## guanosine monophosphate reductase (GMPR) in Equus caballus

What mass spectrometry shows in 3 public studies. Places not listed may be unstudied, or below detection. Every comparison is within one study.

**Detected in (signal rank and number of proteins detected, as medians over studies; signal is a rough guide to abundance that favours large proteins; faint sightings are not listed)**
left ventricle [#1200 of 3600 (2 studies, 780 to 1600)]
right ventricle [#1500 of 4600 (1 study)]
left atrium [#1400 of 3100 (3 studies, 1100 to 1600)]
right atrium [#1600 of 3900 (2 studies, 1100 to 2000)]